# Uncharacterized protein YddK (yddK) in Bacillus subtilis

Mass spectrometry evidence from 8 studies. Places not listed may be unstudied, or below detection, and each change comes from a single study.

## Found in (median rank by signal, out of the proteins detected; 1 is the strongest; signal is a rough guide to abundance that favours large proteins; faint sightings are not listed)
• pellicle biofilm [#620 of 2500 (1 study)]
• cultured cells [#760 of 1700 (5 studies, 380 to 1000)]
• spores and germinating cells [#850 of 1500 (1 study)]

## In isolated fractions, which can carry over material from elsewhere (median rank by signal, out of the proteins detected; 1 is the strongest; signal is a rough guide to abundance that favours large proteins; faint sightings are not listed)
• cultured cells, cytosol [#240 of 1100 (1 study)]
• cultured cells, soluble fraction [#400 of 1700 (1 study)]